# At5g13200, GEM-like protein 5 in Arabidopsis thaliana

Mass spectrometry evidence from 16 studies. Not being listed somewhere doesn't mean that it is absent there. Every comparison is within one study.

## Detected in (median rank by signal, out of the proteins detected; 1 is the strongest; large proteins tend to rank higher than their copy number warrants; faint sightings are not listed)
* cell suspension culture	rank 620 of 4800 (1 study)
* leaf epidermis	rank 880 of 3700 (1 study)
* leaf trichomes	rank 470 of 940 (1 study)
* leaf epidermis (Arabidopsis thaliana with Fusarium graminearum)	rank 1200 of 3600 (1 study)
* cultured cells	rank 1600 of 2800 (1 study)
* seed	rank 2900 of 7800 (1 study)
* leaf	rank 1800 of 2800 (7 studies, 1100 to 2500)
* whole plant	rank 2900 of 6500 (3 studies, 1800 to 3000)

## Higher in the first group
* phosphate vs phosphate-starved, in Arabidopsis thaliana suspension cell cultures: 1.9-fold (n=4)
* phosphate vs phosphite, in Arabidopsis thaliana suspension cell cultures: 2.5-fold (n=4)
* pNHP1 line vs wild type, in leaves of 28-day-old Arabidopsis thaliana plants: 1.5-fold (n=3)
* pNHP2 line vs wild type, in leaves of 28-day-old Arabidopsis thaliana plants: 1.6-fold (n=3)

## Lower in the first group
* light-grown vs dark-grown, in Arabidopsis thaliana cell suspension cultures: 1.7-fold (n=4)
* nitrogen starvation vs control with nitrogen, in Arabidopsis thaliana Col-0 plants: 2.9-fold (n=4)
* nitrogen starvation vs control with nitrogen, in atg5 knockout, in Arabidopsis thaliana plants: 3.7-fold (n=4)
* nitrogen starvation vs control with nitrogen, in atg7 knockout, in Arabidopsis thaliana plants: 4-fold (n=4)
* nitrogen starvation vs control with nitrogen, in atg8 nine-gene mutant, in Arabidopsis thaliana plants: 3.6-fold (n=4)